# Arabidopsis thaliana At1g62020 – Coatomer subunit alpha-1

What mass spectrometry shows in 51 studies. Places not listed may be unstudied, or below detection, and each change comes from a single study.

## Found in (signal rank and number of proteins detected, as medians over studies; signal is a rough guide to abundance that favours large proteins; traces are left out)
• cell suspension culture  #150 of 4800 (1 study)
• leaf epidermis  #200 of 3700 (1 study)
• mature pollen  #320 of 3700 (1 study)
• root  #530 of 5700 (6 studies, 220 to 1300)
• embryo  #480 of 1900 (1 study)
• leaf epidermis (Arabidopsis thaliana with Fusarium graminearum)  #740 of 3600 (1 study)
• cultured cells  #930 of 3500 (3 studies, 450 to 980)
• rosette  #1000 of 3800 (3 studies, 1000 to 1900)
• whole plant  #1300 of 4800 (4 studies, 1100 to 6000)
• seedling  #1300 of 4200 (16 studies, middle half 920 to 1600)
• shoot  #1300 of 4400 (5 studies, 440 to 1800)
• seed  #1800 of 7800 (1 study)
• leaf  #1300 of 3000 (6 studies, 560 to 1900)
• seedling (Arabidopsis thaliana with Actinacidiphila cocklensis)  #1200 of 2400 (1 study)
• seedling (Arabidopsis thaliana with Actinacidiphila bryophytorum)  #1200 of 2400 (1 study)
• dry seed  #1700 of 2800 (1 study)

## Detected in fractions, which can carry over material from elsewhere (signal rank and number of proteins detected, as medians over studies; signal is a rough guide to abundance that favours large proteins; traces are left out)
• cell suspension culture, soluble fraction  #460 of 6000 (1 study)
• inflorescence, nuclei-enriched extract  #420 of 3200 (1 study)
• leaf, membranes  #760 of 2600 (1 study)

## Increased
• pNHP1 line vs wild type [leaves of 28-day-old Arabidopsis thaliana plants]: 1.9× (n=3)
• pNHP2 line vs wild type [leaves of 28-day-old Arabidopsis thaliana plants]: 1.8× (n=3)

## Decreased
• 24 h white light vs 0 h (etiolated) [whole seedlings of Arabidopsis thaliana Col-0 grown 3 days in the dark]: 1.6× (n=3)
• 72 h white light vs 0 h (etiolated) [whole seedlings of Arabidopsis thaliana Col-0 grown 3 days in the dark]: 2.2× (n=3)
• 96 h white light vs 0 h (etiolated) [whole seedlings of Arabidopsis thaliana Col-0 grown 3 days in the dark]: 1.8× (n=3)

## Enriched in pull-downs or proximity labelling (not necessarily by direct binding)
• SAG101-YFP pull-down vs YFP alone [GFP-trap pull-downs from rosette leaves of Arabidopsis thaliana 6 h after Pf0-1 avrRps4 infiltration]: 2.8× (n=4)
• FER-GFP pull-down vs Lti6b-GFP pull-down, both Silwet mock treated [anti-GFP pull-downs from rosettes of 5-week-old Arabidopsis thaliana Col-0 plants]: 2.3× (n=4)
• 3HA-FBW2 pull-down vs Col-0 control [anti-HA immunoprecipitates from Arabidopsis thaliana seedlings]: quantified only in FBW2 bait (n=4)
• 3HA-FBW2 pull-down in ago1-27 mutant vs Col-0 control [anti-HA immunoprecipitates from Arabidopsis thaliana seedlings]: quantified only in FBW2 in ago1-27 (n=4)
• 5PCP-InsP5 bead pull-down vs control beads [shoots of 3-week-old Arabidopsis thaliana seedlings]: 5.8× (n=2)